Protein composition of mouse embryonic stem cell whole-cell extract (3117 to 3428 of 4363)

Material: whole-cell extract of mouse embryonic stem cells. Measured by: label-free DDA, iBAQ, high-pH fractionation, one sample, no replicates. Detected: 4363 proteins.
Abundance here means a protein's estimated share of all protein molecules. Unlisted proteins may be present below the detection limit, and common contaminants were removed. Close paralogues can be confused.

| rank | gene | protein | share (ppm) |
| --- | --- | --- | --- |
| 3117 | Plekhm1 | Pleckstrin homology domain-containing family M member 1 | 2.2 |
| 3118 | Rabggta | Geranylgeranyl transferase type-2 subunit alpha | 2.2 |
| 3119 | Rab23 | Ras-related protein Rab-23 | 2.1 |
| 3120 | Ada | Adenosine deaminase | 2.1 |
| 3121 | Sympk | Symplekin | 2.1 |
| 3122 | Ldlrap1 | Low density lipoprotein receptor adapter protein 1 | 2.1 |
| 3123 | Bms1 | BMS1 homolog, ribosome assembly protein (Yeast) | 2.1 |
| 3124 | Med1 | Mediator of RNA polymerase II transcription subunit 1 | 2.1 |
| 3125 | Pakap | PALM2-AKAP2 fusion protein | 2.1 |
| 3126 | Scyl2 | SCY1-like protein 2 | 2.1 |
| 3127 | Map3k3 | Mitogen-activated protein kinase kinase kinase 3 | 2.1 |
| 3128 | Arpc1a | Actin-related protein 2/3 complex subunit 1A | 2.1 |
| 3129 | Heatr6 | HEAT repeat-containing protein 6 | 2.1 |
| 3130 | Tmem258 | Dolichyl-diphosphooligosaccharide--protein glycosyltransferase subunit TMEM258 | 2.1 |
| 3131 | Use1 | Vesicle transport protein USE1 | 2.1 |
| 3132 | Cdk5rap3 | CDK5 regulatory subunit-associated protein 3 | 2.1 |
| 3133 | Med6 | Mediator of RNA polymerase II transcription subunit 6 | 2.1 |
| 3134 | Znf148 | Zinc finger protein 148 | 2.1 |
| 3135 | Abi3 | ABI gene family member 3 | 2.1 |
| 3136 | Rap1gds1 | Rap1 GTPase-GDP dissociation stimulator 1 | 2.1 |
| 3137 | Gpbp1 | Vasculin | 2.1 |
| 3138 | Acadsb | Short/branched chain specific acyl-CoA dehydrogenase, mitochondrial | 2.1 |
| 3139 | Thumpd3 | tRNA (guanine(6)-N(2))-methyltransferase THUMP3 | 2.1 |
| 3140 | Dffb | DNA fragmentation factor subunit beta | 2.1 |
| 3141 | Gns | N-acetylglucosamine-6-sulfatase | 2.1 |
| 3142 | Mbnl2 | Muscleblind-like protein 2 | 2.1 |
| 3143 | Pdk3 | [Pyruvate dehydrogenase (acetyl-transferring)] kinase isozyme 3, mitochondrial | 2 |
| 3144 | Adissp | Adipose-secreted signaling protein | 2 |
| 3145 | Endog | Endonuclease G, mitochondrial | 2 |
| 3146 | Helb | DNA helicase B | 2 |
| 3147 | Mapre2 | Microtubule-associated protein RP/EB family member 2 | 2 |
| 3148 | Srsf4 | Serine/arginine-rich splicing factor 4 | 2 |
| 3149 | Bend3 | BEN domain-containing protein 3 | 2 |
| 3150 | Pcid2 | PCI domain-containing protein 2 | 2 |
| 3151 | Rab5b | Ras-related protein Rab-5B | 2 |
| 3152 | Acads | Short-chain specific acyl-CoA dehydrogenase, mitochondrial | 2 |
| 3153 | Mrpl37 | Large ribosomal subunit protein mL37 | 2 |
| 3154 | Nrdc | Nardilysin | 2 |
| 3155 | Thoc3 | THO complex subunit 3 | 2 |
| 3156 | Aktip | AKT-interacting protein | 2 |
| 3157 | Sgo2a | Shugoshin 2A | 2 |
| 3158 | Snx1 | Sorting nexin-1 | 2 |
| 3159 | Nsmce2 | E3 SUMO-protein ligase NSE2 | 2 |
| 3160 | Chn1 | N-chimaerin | 2 |
| 3161 | Palld | Palladin | 2 |
| 3162 | Basp1 | Brain acid soluble protein 1 | 2 |
| 3163 | Gmeb1 | Glucocorticoid modulatory element-binding protein 1 | 2 |
| 3164 | Kif18a | Kinesin-like protein KIF18A | 2 |
| 3165 | Tada2a | Transcriptional adapter 2-alpha | 2 |
| 3166 | Szrd1 | SUZ RNA-binding domain-containing | 2 |
| 3167 | Skt | Sickle tail protein | 2 |
| 3168 | Arih1 | E3 ubiquitin-protein ligase ARIH1 | 2 |
| 3169 | Nom1 | Nucleolar MIF4G domain-containing protein 1 | 2 |
| 3170 | Adat1 | tRNA-specific adenosine deaminase 1 | 2 |
| 3171 | Scly | Selenocysteine lyase | 2 |
| 3172 | Pbdc1 | Protein PBDC1 | 2 |
| 3173 | Parn | Poly(A)-specific ribonuclease PARN | 2 |
| 3174 | Oga | Protein O-GlcNAcase | 2 |
| 3175 | Prdm5 | PR domain zinc finger protein 5 | 2 |
| 3176 | Itpk1 | Inositol-tetrakisphosphate 1-kinase | 2 |
| 3177 | Fhod1 | FH1/FH2 domain-containing protein 1 | 1.9 |
| 3178 | Zfyve1 | Zinc finger FYVE domain-containing protein 1 | 1.9 |
| 3179 | Cog3 | Conserved oligomeric Golgi complex subunit 3 | 1.9 |
| 3180 | Cluh | Clustered mitochondria protein homolog | 1.9 |
| 3181 | Nsun5 | 28S rRNA (cytosine-C(5))-methyltransferase | 1.9 |
| 3182 | Tmed9 | Transmembrane emp24 domain-containing protein 9 | 1.9 |
| 3183 | Klc4 | Kinesin light chain 4 | 1.9 |
| 3184 | Myo5a | Unconventional myosin-Va | 1.9 |
| 3185 | Ap1g1 | AP-1 complex subunit gamma-1 | 1.9 |
| 3186 | Impdh1 | Inosine-5'-monophosphate dehydrogenase 1 | 1.9 |
| 3187 | Bptf | Bromodomain PHD finger transcription factor | 1.9 |
| 3188 | Klhl13 | Kelch-like protein 13 | 1.9 |
| 3189 | Usp39 | Ubiquitin carboxyl-terminal hydrolase 39 | 1.9 |
| 3190 | Ccdc102a | Coiled-coil domain-containing protein 102A | 1.9 |
| 3191 | Pfkm | ATP-dependent 6-phosphofructokinase, muscle type | 1.9 |
| 3192 | Rlim | E3 ubiquitin-protein ligase RLIM | 1.9 |
| 3193 | Ncoa3 | Nuclear receptor coactivator 3 | 1.9 |
| 3194 | Stat1 | Signal transducer and activator of transcription 1 | 1.9 |
| 3195 | Ppt1 | Palmitoyl-protein thioesterase 1 | 1.9 |
| 3196 | Aak1 | AP2-associated protein kinase 1 | 1.9 |
| 3197 | Srprb | Signal recognition particle receptor subunit beta | 1.9 |
| 3198 | Prkaca | cAMP-dependent protein kinase catalytic subunit alpha | 1.9 |
| 3199 | Aldh3a2 | Aldehyde dehydrogenase family 3 member A2 | 1.9 |
| 3200 | Znhit6 | Box C/D snoRNA protein 1 | 1.9 |
| 3201 | Sirt5 | NAD-dependent protein deacylase sirtuin-5, mitochondrial | 1.9 |
| 3202 | Pogz | Pogo transposable element with ZNF domain | 1.9 |
| 3203 | Syne2 | Nesprin-2 | 1.9 |
| 3204 | Rbm45 | RNA-binding protein 45 | 1.9 |
| 3205 | Lig3 | DNA ligase 3 | 1.9 |
| 3206 | Q8C3W1 | Uncharacterized protein C1orf198 homolog | 1.9 |
| 3207 | Pias4 | E3 SUMO-protein ligase PIAS4 | 1.9 |
| 3208 | Ndufv3 | NADH:ubiquinone oxidoreductase core subunit V3 | 1.9 |
| 3209 | Atpaf1 | ATP synthase mitochondrial F1 complex assembly factor 1 | 1.9 |
| 3210 | Derpc | Decreased expression in renal and prostate cancer protein | 1.9 |
| 3211 | Ivd | Isovaleryl-CoA dehydrogenase, mitochondrial | 1.9 |
| 3212 | Usp19 | Ubiquitin carboxyl-terminal hydrolase 19 | 1.9 |
| 3213 | 1700009N14Rik | GTP-binding nuclear protein Ran | 1.8 |
| 3214 | Vps35l | VPS35 endosomal protein-sorting factor-like | 1.8 |
| 3215 | Syvn1 | E3 ubiquitin-protein ligase synoviolin | 1.8 |
| 3216 | Preb | Guanine nucleotide-exchange factor SEC12 | 1.8 |
| 3217 | Spdl1 | Protein Spindly | 1.8 |
| 3218 | Dbn1 | Drebrin | 1.8 |
| 3219 | Rassf1 | Ras association domain-containing protein 1 | 1.8 |
| 3220 | Mccc2 | Methylcrotonoyl-CoA carboxylase beta chain, mitochondrial | 1.8 |
| 3221 | Mrps18b | Small ribosomal subunit protein mS40 | 1.8 |
| 3222 | Rrp36 | rRNA biogenesis protein RRP36 | 1.8 |
| 3223 | Acsf3 | Malonate--CoA ligase ACSF3, mitochondrial | 1.8 |
| 3224 | Ptcd3 | Small ribosomal subunit protein mS39 | 1.8 |
| 3225 | Btrc | F-box/WD repeat-containing protein 1A | 1.8 |
| 3226 | Usf2 | Upstream stimulatory factor 2 | 1.8 |
| 3227 | Ndrg3 | Protein NDRG3 | 1.8 |
| 3228 | Fam221a | Protein FAM221A | 1.8 |
| 3229 | Thg1l | Probable tRNA(His) guanylyltransferase | 1.8 |
| 3230 | Arvcf | Splicing regulator ARVCF | 1.8 |
| 3231 | Fem1b | Protein fem-1 homolog B | 1.8 |
| 3232 | Epn2 | Epsin-2 | 1.8 |
| 3233 | Adat2 | tRNA-specific adenosine deaminase 2 | 1.8 |
| 3234 | Cmtr1 | Cap-specific mRNA (nucleoside-2'-O-)-methyltransferase 1 | 1.8 |
| 3235 | Sapcd2 | Suppressor APC domain-containing protein 2 | 1.8 |
| 3236 | Mcm10 | Protein MCM10 homolog | 1.8 |
| 3237 | Mrgbp | MRG/MORF4L-binding protein | 1.8 |
| 3238 | Tlk1 | Serine/threonine-protein kinase tousled-like 1 | 1.8 |
| 3239 | Ctbp1 | C-terminal-binding protein 1 | 1.8 |
| 3240 | Qser1 | Glutamine and serine-rich protein 1 | 1.8 |
| 3241 | Rdh11 | Retinol dehydrogenase 11 | 1.8 |
| 3242 | Nefl | Neurofilament light polypeptide | 1.8 |
| 3243 | Clasp1 | CLIP-associating protein 1 | 1.8 |
| 3244 | Ptk2 | Focal adhesion kinase 1 | 1.8 |
| 3245 | Ints14 | Integrator complex subunit 14 | 1.7 |
| 3246 | Anxa4 | Annexin A4 | 1.7 |
| 3247 | Lnpep | Leucyl-cystinyl aminopeptidase | 1.7 |
| 3248 | Jmjd6 | Bifunctional arginine demethylase and lysyl-hydroxylase JMJD6 | 1.7 |
| 3249 | Urb1 | Nucleolar pre-ribosomal-associated protein 1 | 1.7 |
| 3250 | Ostf1 | Osteoclast-stimulating factor 1 | 1.7 |
| 3251 | Ddx41 | Probable ATP-dependent RNA helicase DDX41 | 1.7 |
| 3252 | Txndc12 | Thioredoxin domain-containing protein 12 | 1.7 |
| 3253 | Hook3 | Protein Hook homolog 3 | 1.7 |
| 3254 | Akt1s1 | Proline-rich AKT1 substrate 1 | 1.7 |
| 3255 | Sec16a | Protein transport protein Sec16A | 1.7 |
| 3256 | Ap1m2 | AP-1 complex subunit mu-2 | 1.7 |
| 3257 | Marcks | Myristoylated alanine-rich C-kinase substrate | 1.7 |
| 3258 | Saal1 | Protein SAAL1 | 1.7 |
| 3259 | Abcf3 | ATP-binding cassette sub-family F member 3 | 1.7 |
| 3260 | Lsg1 | Large subunit GTPase 1 homolog | 1.7 |
| 3261 | Kptn | KICSTOR complex protein kaptin | 1.7 |
| 3262 | Ash2l | Set1/Ash2 histone methyltransferase complex subunit ASH2 | 1.7 |
| 3263 | Pdlim7 | PDZ and LIM domain protein 7 | 1.7 |
| 3264 | Slc6a6 | Sodium- and chloride-dependent taurine transporter | 1.7 |
| 3265 | Nup160 | Nuclear pore complex protein Nup160 | 1.7 |
| 3266 | Polr1a | DNA-directed RNA polymerase I subunit RPA1 | 1.7 |
| 3267 | Commd4 | COMM domain-containing protein 4 | 1.7 |
| 3268 | Yme1l1 | ATP-dependent zinc metalloprotease YME1L1 | 1.7 |
| 3269 | Cox7b | Cytochrome c oxidase subunit 7B, mitochondrial | 1.7 |
| 3270 | Spg7 | Mitochondrial inner membrane m-AAA protease component paraplegin | 1.7 |
| 3271 | Ppp1r12c | Protein phosphatase 1 regulatory subunit 12C | 1.7 |
| 3272 | Golga3 | Golgin subfamily A member 3 | 1.7 |
| 3273 | Dhcr24 | Delta(24)-sterol reductase | 1.7 |
| 3274 | Osbpl9 | Oxysterol-binding protein-related protein 9 | 1.7 |
| 3275 | Ctdspl2 | CTD small phosphatase-like protein 2 | 1.7 |
| 3276 | Chmp6 | Charged multivesicular body protein 6 | 1.7 |
| 3277 | Gmppa | Mannose-1-phosphate guanylyltransferase regulatory subunit alpha | 1.7 |
| 3278 | Cdc25a | M-phase inducer phosphatase 1 | 1.7 |
| 3279 | Skp2 | S-phase kinase-associated protein 2 | 1.7 |
| 3280 | Kank3 | KN motif and ankyrin repeat domain-containing protein 3 | 1.6 |
| 3281 | Ppp3ca | Protein phosphatase 3 catalytic subunit alpha | 1.6 |
| 3282 | Ibtk | Inhibitor of Bruton tyrosine kinase | 1.6 |
| 3283 | Riok1 | Serine/threonine-protein kinase RIO1 | 1.6 |
| 3284 | Polr1e | DNA-directed RNA polymerase I subunit RPA49 | 1.6 |
| 3285 | Cdc6 | Cell division control protein 6 homolog | 1.6 |
| 3286 | Orc2 | Origin recognition complex subunit 2 | 1.6 |
| 3287 | Gm4924 | Predicted gene 4924 | 1.6 |
| 3288 | Mpg | DNA-3-methyladenine glycosylase | 1.6 |
| 3289 | Recql5 | ATP-dependent DNA helicase Q5 | 1.6 |
| 3290 | Baz1b | Tyrosine-protein kinase BAZ1B | 1.6 |
| 3291 | Nol11 | Nucleolar protein 11 | 1.6 |
| 3292 | Pierce1 | Piercer of microtubule wall 1 protein | 1.6 |
| 3293 | Ppp5c | Serine/threonine-protein phosphatase 5 | 1.6 |
| 3294 | Gpt2 | Alanine aminotransferase 2 | 1.6 |
| 3295 | Crebbp | Histone lysine acetyltransferase CREBBP | 1.6 |
| 3296 | Dhx36 | ATP-dependent DNA/RNA helicase DHX36 | 1.6 |
| 3297 | Nup205 | Nucleoporin 205 | 1.6 |
| 3298 | Mrps22 | Small ribosomal subunit protein mS22 | 1.6 |
| 3299 | Fkbp2 | Peptidyl-prolyl cis-trans isomerase FKBP2 | 1.6 |
| 3300 | Sap30l | Histone deacetylase complex subunit SAP30L | 1.6 |
| 3301 | Ccdc6 | Coiled-coil domain-containing protein 6 | 1.6 |
| 3302 | Arl6ip4 | ADP-ribosylation factor-like protein 6-interacting protein 4 | 1.6 |
| 3303 | Hdac2 | Histone deacetylase 2 | 1.6 |
| 3304 | Homer3 | Homer protein homolog 3 | 1.6 |
| 3305 | Hspa2 | Heat shock-related 70 kDa protein 2 | 1.6 |
| 3306 | Pold2 | DNA polymerase delta subunit 2 | 1.6 |
| 3307 | Nek3 | Serine/threonine-protein kinase Nek3 | 1.6 |
| 3308 | Stub1 | E3 ubiquitin-protein ligase CHIP | 1.6 |
| 3309 | Kif11 | Kinesin-like protein KIF11 | 1.6 |
| 3310 | Ect2 | Protein ECT2 | 1.6 |
| 3311 | Numb | Protein numb homolog | 1.6 |
| 3312 | Ppil4 | Peptidyl-prolyl cis-trans isomerase-like 4 | 1.5 |
| 3313 | Slc25a10 | Mitochondrial dicarboxylate carrier | 1.5 |
| 3314 | Pcgf1 | Polycomb group RING finger protein 1 | 1.5 |
| 3315 | Taf1a | TATA box-binding protein-associated factor RNA polymerase I subunit A | 1.5 |
| 3316 | Atp1b1 | Sodium/potassium-transporting ATPase subunit beta-1 | 1.5 |
| 3317 | Prrc2b | Proline-rich coiled-coil 2B | 1.5 |
| 3318 | Stat3 | Signal transducer and activator of transcription 3 | 1.5 |
| 3319 | Cul7 | Cullin-7 | 1.5 |
| 3320 | Hmgb3 | High mobility group protein B3 | 1.5 |
| 3321 | Gpank1 | G patch domain and ankyrin repeat-containing protein 1 | 1.5 |
| 3322 | Gpa33 | Cell surface A33 antigen | 1.5 |
| 3323 | Fam53a | Protein FAM53A | 1.5 |
| 3324 | Tgs1 | Trimethylguanosine synthase | 1.5 |
| 3325 | Itga5 | Integrin alpha-5 | 1.5 |
| 3326 | Arih2 | E3 ubiquitin-protein ligase ARIH2 | 1.5 |
| 3327 | Tonsl | Tonsoku-like protein | 1.5 |
| 3328 | Nuf2 | Kinetochore protein Nuf2 | 1.5 |
| 3329 | Mical3 | [F-actin]-monooxygenase MICAL3 | 1.5 |
| 3330 | Ngly1 | Peptide-N(4)-(N-acetyl-beta-glucosaminyl)asparagine amidase | 1.5 |
| 3331 | Sestd1 | SEC14 domain and spectrin repeat-containing protein 1 | 1.5 |
| 3332 | Slc7a5 | Large neutral amino acids transporter small subunit 1 | 1.5 |
| 3333 | Gcfc2 | Intron Large complex component GCFC2 | 1.5 |
| 3334 | Vwa5a | von Willebrand factor A domain-containing protein 5A | 1.5 |
| 3335 | Larp4b | La-related protein 4B | 1.5 |
| 3336 | Hibch | 3-hydroxyisobutyryl-CoA hydrolase, mitochondrial | 1.5 |
| 3337 | Atp2b1 | Plasma membrane calcium-transporting ATPase 1 | 1.5 |
| 3338 | Czib | CXXC motif containing zinc binding protein | 1.5 |
| 3339 | Hrob | Homologous recombination OB-fold protein | 1.5 |
| 3340 | Coprs | Coordinator of PRMT5 and differentiation stimulator | 1.5 |
| 3341 | Cnnm4 | Metal transporter CNNM4 | 1.5 |
| 3342 | Rab3gap2 | Rab3 GTPase-activating protein non-catalytic subunit | 1.5 |
| 3343 | Wdr62 | WD repeat-containing protein 62 | 1.5 |
| 3344 | Mov10 | Putative helicase MOV-10 | 1.5 |
| 3345 | Fzr1 | Fizzy-related protein homolog | 1.5 |
| 3346 | Eme1 | Structure-specific endonuclease subunit EME1 | 1.5 |
| 3347 | Cwc22 | Pre-mRNA-splicing factor CWC22 homolog | 1.5 |
| 3348 | Senp6 | Sentrin-specific protease 6 | 1.5 |
| 3349 | Ythdc1 | YTH domain-containing protein 1 | 1.5 |
| 3350 | Oxr1 | Oxidation resistance protein 1 | 1.5 |
| 3351 | Csnk1a1 | Casein kinase I isoform alpha | 1.5 |
| 3352 | Abl2 | Tyrosine-protein kinase ABL2 | 1.5 |
| 3353 | Map2 | Microtubule-associated protein 2 | 1.5 |
| 3354 | Nectin2 | Nectin-2 | 1.5 |
| 3355 | U2surp | U2 snRNP-associated SURP motif-containing protein | 1.5 |
| 3356 | Arhgap32 | Rho GTPase-activating protein 32 | 1.5 |
| 3357 | Setd3 | Actin-histidine N-methyltransferase | 1.5 |
| 3358 | Atrip | ATR-interacting protein | 1.5 |
| 3359 | Mtf1 | Metal regulatory transcription factor 1 | 1.5 |
| 3360 | Gpatch3 | G patch domain-containing protein 3 | 1.5 |
| 3361 | Ift46 | Intraflagellar transport protein 46 homolog | 1.5 |
| 3362 | Rnf17 | RING finger protein 17 | 1.5 |
| 3363 | Cip2a | Protein CIP2A | 1.5 |
| 3364 | Vps51 | Vacuolar protein sorting-associated protein 51 homolog | 1.5 |
| 3365 | Asah1 | Acid ceramidase | 1.5 |
| 3366 | Chd1 | Chromodomain-helicase-DNA-binding protein 1 | 1.5 |
| 3367 | Pacrgl | PACRG-like protein | 1.4 |
| 3368 | Noc2l | Nucleolar complex protein 2 homolog | 1.4 |
| 3369 | Slk | STE20-like serine/threonine-protein kinase | 1.4 |
| 3370 | Tnpo2 | Transportin-2 | 1.4 |
| 3371 | Mtmr3 | Phosphatidylinositol-3,5-bisphosphate 3-phosphatase MTMR3 | 1.4 |
| 3372 | Arhgap8 | Rho GTPase-activating protein 8 | 1.4 |
| 3373 | Mtif3 | Translation initiation factor IF-3, mitochondrial | 1.4 |
| 3374 | Ncbp3 | Nuclear cap-binding protein subunit 3 | 1.4 |
| 3375 | Ptpn6 | Tyrosine-protein phosphatase non-receptor type 6 | 1.4 |
| 3376 | Wdr6 | tRNA (34-2'-O)-methyltransferase regulator WDR6 | 1.4 |
| 3377 | Tubgcp3 | Gamma-tubulin complex component 3 | 1.4 |
| 3378 | Hif1an | Hypoxia-inducible factor 1-alpha inhibitor | 1.4 |
| 3379 | Mettl13 | eEF1A lysine and N-terminal methyltransferase | 1.4 |
| 3380 | Gak | Cyclin-G-associated kinase | 1.4 |
| 3381 | Zfand1 | AN1-type zinc finger protein 1 | 1.4 |
| 3382 | Lcmt1 | Leucine carboxyl methyltransferase 1 | 1.4 |
| 3383 | Nisch | Nischarin | 1.4 |
| 3384 | Rnf113a2 | Ring finger protein 113A2 | 1.4 |
| 3385 | Mpp7 | MAGUK p55 subfamily member 7 | 1.4 |
| 3386 | Tsr2 | Pre-rRNA-processing protein TSR2 homolog | 1.4 |
| 3387 | Dnm2 | Dynamin-2 | 1.4 |
| 3388 | Rwdd4 | RWD domain-containing protein 4 | 1.4 |
| 3389 | Triml2 | Tripartite motif family-like 2 | 1.4 |
| 3390 | Gls2 | Glutaminase liver isoform, mitochondrial | 1.4 |
| 3391 | Pkn1 | Serine/threonine-protein kinase N1 | 1.4 |
| 3392 | Plcb3 | 1-phosphatidylinositol 4,5-bisphosphate phosphodiesterase beta-3 | 1.4 |
| 3393 | Rab27a | Ras-related protein Rab-27A | 1.4 |
| 3394 | Brd8 | Bromodomain-containing protein 8 | 1.4 |
| 3395 | Mrpl20 | Large ribosomal subunit protein bL20m | 1.4 |
| 3396 | Cbs | Cystathionine beta-synthase | 1.4 |
| 3397 | Zfp444 | Zinc finger protein 444 | 1.4 |
| 3398 | Casp9 | Caspase-9 | 1.4 |
| 3399 | Rab11fip5 | Rab11 family-interacting protein 5 | 1.4 |
| 3400 | Hus1 | Checkpoint protein HUS1 | 1.4 |
| 3401 | Bcap31 | B-cell receptor-associated protein 31 | 1.4 |
| 3402 | Cfap20 | Cilia- and flagella-associated protein 20 | 1.4 |
| 3403 | Wdr53 | WD repeat-containing protein 53 | 1.4 |
| 3404 | Sh2b1 | SH2B adapter protein 1 | 1.4 |
| 3405 | Pip4k2a | Phosphatidylinositol 5-phosphate 4-kinase type-2 alpha | 1.4 |
| 3406 | Papolg | Poly(A) polymerase gamma | 1.3 |
| 3407 | Ccnt1 | Cyclin-T1 | 1.3 |
| 3408 | Kat5 | Histone acetyltransferase KAT5 | 1.3 |
| 3409 | Srgap2 | SLIT-ROBO Rho GTPase-activating protein 2 | 1.3 |
| 3410 | Ulk1 | Serine/threonine-protein kinase ULK1 | 1.3 |
| 3411 | Slain2 | SLAIN motif-containing protein 2 | 1.3 |
| 3412 | Elp2 | Elongator complex protein 2 | 1.3 |
| 3413 | Dcun1d5 | DCN1-like protein 5 | 1.3 |
| 3414 | Htatsf1 | 17S U2 SnRNP complex component HTATSF1 | 1.3 |
| 3415 | Cog7 | Conserved oligomeric Golgi complex subunit 7 | 1.3 |
| 3416 | Maf1 | Repressor of RNA polymerase III transcription MAF1 homolog | 1.3 |
| 3417 | Mtarc2 | Mitochondrial amidoxime reducing component 2 | 1.3 |
| 3418 | Ube3a | Ubiquitin-protein ligase E3A | 1.3 |
| 3419 | Arf1/Arf3/Arf2 | ADP-ribosylation factor 1 | 1.3 |
| 3420 | Wasl | Actin nucleation-promoting factor WASL | 1.3 |
| 3421 | Erp44 | Endoplasmic reticulum resident protein 44 | 1.3 |
| 3422 | Rbm33 | RNA-binding protein 33 | 1.3 |
| 3423 | Mre11 | Double-strand break repair protein MRE11 | 1.3 |
| 3424 | Mcph1 | Microcephalin | 1.3 |
| 3425 | Man2b1 | Lysosomal alpha-mannosidase | 1.3 |
| 3426 | Surf1 | Surfeit locus protein 1 | 1.3 |
| 3427 | Crot | Peroxisomal carnitine O-octanoyltransferase | 1.3 |
| 3428 | Tti2 | TELO2-interacting protein 2 | 1.3 |